paics.1 (Uncharacterized protein paics.1 isoform X3) in Xenopus tropicalis

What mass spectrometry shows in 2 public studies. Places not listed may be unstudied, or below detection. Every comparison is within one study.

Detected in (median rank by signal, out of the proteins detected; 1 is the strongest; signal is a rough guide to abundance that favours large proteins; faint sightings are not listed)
embryo; rank 110 of 1900 (1 study)
toe tip with claw; rank 350 of 2100 (1 study)
toe tip; rank 770 of 2300 (1 study)
back skin; rank 960 of 2100 (1 study)

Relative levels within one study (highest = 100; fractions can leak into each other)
toe tip with claw 100, toe tip 26, back skin 15

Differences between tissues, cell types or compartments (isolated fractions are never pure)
clawed inner toe tips vs back skin, in Xenopus tropicalis: 6-fold higher (n=3)